## Homo sapiens Mediator of RNA polymerase II transcription subunit 15 (MED15) [Q96RN5] (entries 1 to 229 of 459)

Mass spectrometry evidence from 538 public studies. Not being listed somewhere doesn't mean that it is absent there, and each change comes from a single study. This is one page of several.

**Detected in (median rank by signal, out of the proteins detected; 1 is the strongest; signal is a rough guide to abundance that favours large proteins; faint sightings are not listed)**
cardiac organoids — rank 1000 of 6600 (1 study)
1321N1 cells — rank 1400 of 11000 (1 study)
RERF-LC-KJ cells — rank 1100 of 3300 (1 study)
pancreatic cancer cell lines — rank 1300 of 3500 (1 study)
SK-MEL-239 cells — rank 1500 of 4700 (1 study)
SK-MEL-28 cells — rank 1900 of 7000 (2 studies, 1700 to 2100)
D283 Med cells — rank 2300 of 9600 (1 study)
HSC-6 cells — rank 1300 of 3200 (1 study)
naive pluripotent stem cells — rank 1600 of 4300 (1 study)
HMC3 cells — rank 2200 of 8100 (2 studies, 1900 to 2500)
iPSC-derived midbrain progenitor cells — rank 2000 of 6700 (1 study)
OVCAR-3 cells — rank 2200 of 7300 (3 studies, 1100 to 3700)
MNT-1 cells — rank 1900 of 5800 (2 studies, 1100 to 2800)
IMR-90 cells — rank 2300 of 7500 (1 study)
Merkel cell carcinoma xenograft tumor (Homo sapiens with Mus musculus) — rank 2800 of 11000 (1 study)
MD55A3 cells — rank 2400 of 7700 (1 study)
MDA-MB-231-LM2 cells — rank 2100 of 5600 (1 study)
hTERT RPE-1 cells — rank 2500 of 7800 (2 studies, 2200 to 2800)
urothelial cells (Homo sapiens with BK polyomavirus) — rank 2400 of 7500 (1 study)
RPTEC/TERT1 cells — rank 1800 of 4000 (1 study)
LM2 cells — rank 2500 of 7400 (1 study)
PNT1A cells — rank 2100 of 5300 (1 study)
HFFF-TERT fibroblasts (Homo sapiens with Vaccinia virus) — rank 2400 of 6900 (2 studies, 1800 to 3000)
HCT-15 cells — rank 2200 of 5900 (2 studies, 1100 to 3300)
HFFF-TERT fibroblasts — rank 2400 of 6900 (2 studies, 1800 to 3000)
lymphoma cell lines — rank 2800 of 9100 (1 study)
H1975 cells — rank 1600 of 3000 (1 study)
MDA-MB-468 cells — rank 2700 of 8200 (2 studies, 2000 to 3400)
RC-K8 cells — rank 2700 of 7800 (1 study)
SNU-C5 cells (Homo sapiens with Escherichia coli) — rank 2900 of 9100 (1 study)
HT-1080 cells — rank 2800 of 8200 (3 studies, 2300 to 3200)
AC16 cells — rank 2500 of 6500 (2 studies, 2200 to 2700)
A431/CCKBR cells — rank 1800 of 3500 (1 study)
HUVEC — rank 2900 of 8500 (3 studies, 2500 to 3300)
urothelial cells — rank 2700 of 7500 (1 study)
OV81.2 cells — rank 2700 of 7200 (1 study)
SNU-C5 cells — rank 2800 of 8000 (1 study)
HaCaT cells — rank 2700 of 7100 (4 studies, 2100 to 3100)
DU145 cells — rank 2500 of 6200 (2 studies, 2300 to 2700)
LS180 cells — rank 3300 of 11000 (1 study)
THP-1 macrophages (Homo sapiens with Vaccinia virus) — rank 2700 of 7200 (1 study)
U2OS cells — rank 2600 of 6600 (13 studies, middle half 2400 to 3300)
SK-OV-3 cells — rank 2000 of 3900 (3 studies, 700 to 3100)
T-ALL cells — rank 2200 of 4800 (2 studies, 1400 to 3100)
DLD-1 cells — rank 2900 of 7800 (4 studies, 1700 to 4400)
HFFF2 cells (Homo sapiens with Human betaherpesvirus 5) — rank 2700 of 6800 (1 study)
hESC-derived organoids — rank 2800 of 7200 (1 study)
Calu-3 cells — rank 2800 of 7400 (2 studies, 1900 to 3700)
C-28/I2 cells — rank 2000 of 3800 (1 study)
MOLM-13 cells — rank 2700 of 6600 (2 studies, 2400 to 3000)
HL-60 cells — rank 2200 of 4500 (2 studies, 2200 to 2300)
head and neck squamous cell carcinoma tumor — rank 3200 of 9200 (1 study)
NLF cells — rank 2000 of 3600 (1 study)
LP-1 cells — rank 3000 of 8100 (1 study)
SW1710 cells — rank 1700 of 2500 (1 study)
SKOV3-IP1 cells — rank 2700 of 6300 (1 study)
SU.86.86 cells — rank 3000 of 7900 (1 study)
aortic endothelial cells — rank 3100 of 8600 (1 study)
BT-474 cells — rank 2600 of 5800 (4 studies, 2400 to 3200)
renal proximal tubular epithelial cells — rank 3000 of 7500 (1 study)
OCI-Ly1 cells — rank 3000 of 7900 (1 study)
mammary xenograft tumor (Homo sapiens with Mus musculus) — rank 3100 of 8100 (1 study)
renal proximal tubular epithelial cells (Homo sapiens with BK polyomavirus) — rank 3000 of 7500 (1 study)
Flp-In T-REx 293 cells — rank 3100 of 8300 (1 study)
tumor pericytes — rank 2600 of 5600 (1 study)
KYSE-270 cells — rank 3100 of 8300 (1 study)
HEK293T cells — rank 2700 of 6200 (27 studies, middle half 2400 to 3200)
lung adenocarcinoma cells — rank 2900 of 7100 (2 studies, 1900 to 3900)
brain endothelial cells — rank 3200 of 8500 (1 study)
LPS141 cells — rank 2800 of 6600 (1 study)
Calu-3 cells (Homo sapiens with Severe acute respiratory syndrome coronavirus 2) — rank 3000 of 7400 (3 studies, 1900 to 4100)
NBL-S cells — rank 2200 of 3900 (1 study)
prostate cancer cells — rank 2700 of 5800 (2 studies, 810 to 4500)
RCC4 cells — rank 2800 of 6300 (1 study)
Flp-In 293 cells — rank 3100 of 7700 (1 study)
soleus muscle — rank 2700 of 5800 (1 study)
A375 cells — rank 2900 of 6500 (8 studies, middle half 1700 to 3800)
EGI-1 cells — rank 2700 of 5800 (1 study)
OV231 cells — rank 3000 of 7200 (1 study)
iPS cells — rank 2300 of 4300 (3 studies, 2300 to 2700)
HaCaT cells (Homo sapiens with Human alphaherpesvirus 1) — rank 2700 of 5800 (1 study)
HLE-B3 cells — rank 2400 of 4600 (1 study)
low-grade serous ovarian carcinoma cell lines — rank 2600 of 5500 (1 study)
cervical squamous cell carcinoma cells — rank 2800 of 6300 (1 study)
colon — rank 2500 of 4800 (1 study)
AC16 cells (Homo sapiens with Severe acute respiratory syndrome coronavirus 2) — rank 2400 of 4400 (1 study)
MM.1S cells — rank 3000 of 6900 (4 studies, 2500 to 3400)
K562 cells — rank 2800 of 6200 (20 studies, middle half 2000 to 3500)
EBC-1 cells — rank 2600 of 5000 (2 studies, 1300 to 3800)
U-87 MG cells — rank 3200 of 7900 (2 studies, 2600 to 3900)
HFFF-TERT fibroblasts (Homo sapiens with Human betaherpesvirus 5) — rank 3100 of 7000 (2 studies, 2000 to 4100)
OMM2.3 cells — rank 2100 of 3300 (1 study)
LM3 cells — rank 2700 of 5300 (1 study)
iPSC-derived neuronal cells — rank 3200 of 7600 (1 study)
2-cell embryo — rank 2900 of 6100 (1 study)
BT-549 cells — rank 2900 of 6100 (2 studies, 2600 to 3200)
SCC-25 cells — rank 2100 of 3300 (1 study)
glioblastoma cells — rank 3500 of 8700 (2 studies, 3200 to 3800)
KM12 cells — rank 3100 of 6700 (1 study)
OE33 cells — rank 2500 of 4600 (2 studies)
lung microvascular endothelial cells — rank 2500 of 4600 (1 study)
SUM159PT cells — rank 2900 of 6000 (4 studies, 1800 to 4400)
THP-1 macrophages — rank 2800 of 5600 (3 studies, 2300 to 3200)
cholangiocytes — rank 3200 of 7500 (1 study)
HEK293A cells — rank 2500 of 4400 (1 study)
SaOS-2 cells — rank 2800 of 5400 (2 studies, 1400 to 4100)
OPM-2 cells — rank 3400 of 8100 (1 study)
Jurkat cells — rank 3200 of 7100 (10 studies, middle half 2600 to 3700)
melanoma — rank 3200 of 7400 (2 studies, 1600 to 4900)
451Lu cells — rank 2400 of 4000 (1 study)
kidney endothelial cells — rank 3500 of 8500 (1 study)
MEL202 R625G-DEG cells — rank 3400 of 7900 (1 study)
fibroblasts (Homo sapiens with human cytomegalovirus) — rank 3100 of 6600 (1 study)
lung endothelial cells — rank 3500 of 8500 (1 study)
TIG-3 cells — rank 3100 of 6700 (1 study)
induced pluripotent stem cells — rank 3400 of 7700 (14 studies, middle half 3100 to 3500)
BLM cells — rank 3400 of 7700 (1 study)
peripheral blood leukocytes — rank 2400 of 4100 (1 study)
AMO-1 cells — rank 2400 of 3900 (2 studies, 1800 to 3000)
SW1990 cells — rank 3200 of 7000 (1 study)
HK-2 cells (Homo sapiens with Severe acute respiratory syndrome coronavirus 2) — rank 2500 of 4300 (1 study)
EA.hy926 cells — rank 3400 of 7900 (2 studies, 2900 to 3900)
HepAD38 cells — rank 2600 of 4400 (1 study)
iPSC-derived endothelial cells — rank 3200 of 6700 (1 study)
trophectoderm-like cells — rank 3600 of 8600 (1 study)
T24 cells — rank 3400 of 7700 (2 studies, 3300 to 3500)
TEX cells — rank 3200 of 6800 (1 study)
SK-MEL-147 cells — rank 3500 of 8000 (1 study)
BT40 cells — rank 2700 of 4600 (1 study)
iPSC-derived cardiomyocytes — rank 3600 of 8600 (2 studies, 3500 to 3800)
BeWo b30 cells — rank 2500 of 4000 (1 study)
RD cells — rank 3500 of 7700 (2 studies, 3300 to 3600)
THP-1 cells — rank 3000 of 5900 (10 studies, middle half 2200 to 3600)
KARPAS-45 cells — rank 2300 of 3400 (1 study)
peripheral blood AML blasts — rank 2900 of 5500 (1 study)
HFF-1 cells — rank 3400 of 7200 (2 studies, 3300 to 3400)
Kasumi-1 cells — rank 2700 of 4500 (3 studies, 2500 to 4100)
blood outgrowth endothelial cells — rank 3600 of 8300 (1 study)
colorectal cancer organoids — rank 3200 of 6400 (1 study)
MOLT-4 cells — rank 3100 of 6100 (1 study)
OECM-1 cells — rank 3200 of 6700 (1 study)
dermal fibroblasts — rank 3000 of 5900 (5 studies, 1800 to 5000)
keratinocytes — rank 2600 of 4200 (2 studies, 2500 to 2700)
mesenchymal stem cells — rank 3300 of 6900 (2 studies, 3300 to 3400)
T47D cells — rank 3000 of 5600 (3 studies, 2300 to 4000)
neural stem cells — rank 3700 of 8400 (2 studies, 2900 to 4400)
22Rv1 cells — rank 2900 of 5100 (4 studies, 2300 to 3700)
NT2-D1 cells — rank 2800 of 5000 (1 study)
Panc 10.05 cells — rank 3000 of 5500 (1 study)
HCT116 cells — rank 3100 of 6000 (19 studies, middle half 2900 to 3700)
MelJuSo cells — rank 3300 of 6700 (1 study)
cardiac endothelial cells — rank 3700 of 8400 (1 study)
A431 cells — rank 3600 of 8000 (2 studies, 3300 to 3900)
acute myeloid leukemia cells — rank 2600 of 4300 (1 study)
A549 cells (Homo sapiens with Influenza A virus) — rank 3700 of 8600 (3 studies, 2900 to 4600)
HUVEC-CS cells — rank 3100 of 5900 (1 study)
HAP1 cells — rank 3400 of 7100 (9 studies, middle half 3100 to 3900)
fibroblasts (Homo sapiens with Human betaherpesvirus 5) — rank 3400 of 6900 (1 study)
NB1 cells — rank 3700 of 8300 (2 studies, 3100 to 4300)
SCC13 cells — rank 2700 of 4400 (1 study)
NALM-6 cells — rank 3700 of 8100 (1 study)
PANC-1 cells — rank 3600 of 7800 (3 studies, 3500 to 4000)
VL-17A cells — rank 3200 of 6100 (1 study)
cultured adipocytes — rank 3200 of 6000 (1 study)
SK-MEL-2 cells — rank 3300 of 6600 (1 study)
PEO1 cells — rank 3300 of 6300 (1 study)
JeKo-1 cells — rank 3100 of 5500 (1 study)
liver endothelial cells — rank 3800 of 8400 (1 study)
QBI-293 cells — rank 3500 of 7000 (1 study)
stem cell-derived cerebral organoids — rank 3100 of 5600 (1 study)
NCI-H292 cells — rank 3200 of 6000 (1 study)
HFFF2 cells — rank 3400 of 6700 (1 study)
SCaBER cells — rank 3100 of 5400 (1 study)
PC-3 cells — rank 3600 of 7500 (5 studies, 2600 to 4000)
dermal microvascular endothelial cells — rank 3400 of 6700 (2 studies, 3300 to 3500)
Ramos cells — rank 3400 of 6700 (2 studies, 3000 to 3900)
NCI-H1975 cells — rank 3700 of 7900 (1 study)
organotypic epidermis — rank 3400 of 6700 (1 study)
OCI-AML2 cells — rank 2800 of 4400 (1 study)
SW480 cells — rank 3800 of 7900 (5 studies, 2400 to 4600)
Caco-2 cells — rank 3000 of 5100 (2 studies, 1900 to 4100)
CD4+ T cells — rank 3700 of 7700 (2 studies, 3300 to 4100)
induced neurons — rank 3700 of 7800 (2 studies, 2300 to 5200)
LX-2 cells — rank 3600 of 7300 (2 studies, 3400 to 3900)
brain microvascular endothelial cells — rank 3000 of 5100 (4 studies, 2500 to 3100)
DKFZ-BT66 cells — rank 3200 of 5700 (1 study)
WM239A cells — rank 3600 of 7200 (1 study)
giant cell tumor of bone cells — rank 3600 of 7000 (1 study)
HT-29 cells — rank 3900 of 8300 (4 studies, 3400 to 4200)
SK-BR-3 cells — rank 3200 of 5700 (2 studies, 2600 to 3800)
HEK293 cells — rank 3600 of 7100 (26 studies, middle half 3100 to 4000)
OCI-AML3 cells — rank 3100 of 5200 (2 studies, 2400 to 3800)
MCF-7 cells — rank 3700 of 7200 (13 studies, middle half 3400 to 4000)
endothelial colony forming cells — rank 3900 of 8300 (1 study)
iPSC-derived macrophages — rank 4100 of 9100 (1 study)
SK-N-BE(2) cells (Homo sapiens with Human alphaherpesvirus 3) — rank 3200 of 5600 (1 study)
Hep3B2.1-7 cells — rank 3500 of 6600 (1 study)
MAST109 cells — rank 4100 of 8700 (1 study)
MCF10A cells — rank 3700 of 7200 (5 studies, 2500 to 4600)
kidney tubular epithelial cells — rank 4200 of 9200 (1 study)
embryoid bodies — rank 3700 of 7200 (1 study)
A549 cells — rank 3700 of 7200 (17 studies, middle half 3500 to 4300)
SH-SY5Y cells — rank 3800 of 7300 (10 studies, middle half 3500 to 4300)
SNU-423 cells — rank 3600 of 6600 (1 study)
MEG-01 cells — rank 3800 of 7400 (1 study)
fibroblasts (Homo sapiens with Murine respirovirus) — rank 3800 of 7300 (1 study)
fibroblasts — rank 3800 of 7300 (3 studies, 2800 to 4300)
U1 cells (Homo sapiens with Human immunodeficiency virus 1) — rank 3600 of 6400 (1 study)
skin organoid epidermis — rank 3700 of 7100 (1 study)
luminal progenitor cells — rank 3400 of 5800 (1 study)
A-498 cells — rank 3800 of 7400 (1 study)
osteosarcoma cells — rank 3800 of 7100 (1 study)
HSMM-C3 cells — rank 2900 of 4100 (1 study)
HPAC cells — rank 3500 of 6100 (1 study)
COR-L24 cells — rank 4100 of 8500 (1 study)
KMS-34 cells — rank 3100 of 4700 (1 study)
Huh7 cells — rank 3900 of 7500 (8 studies, middle half 3300 to 4000)
peripheral blood leukemia cells — rank 3400 of 5600 (2 studies, 2900 to 3800)
U251 cells — rank 3700 of 6600 (2 studies, 3400 to 4000)
N/TERT-1 keratinocytes — rank 3700 of 6900 (1 study)
MIA PaCa-2 cells — rank 3600 of 6500 (6 studies, 1900 to 4600)
H441 cells — rank 4000 of 7700 (2 studies, 3700 to 4200)
glioma stem cells — rank 4200 of 8500 (2 studies, 3100 to 5300)
K029A cells — rank 3700 of 6600 (1 study)
HEK293T cells (Homo sapiens with Severe acute respiratory syndrome coronavirus 2) — rank 3300 of 5200 (1 study)
neural progenitor cells — rank 3900 of 7300 (3 studies, 3600 to 4000)
MV4-11 cells — rank 3900 of 7400 (3 studies, 3000 to 4000)
lentoid bodies — rank 4200 of 8700 (1 study)
HepG2 cells — rank 4100 of 8000 (10 studies, middle half 3800 to 5100)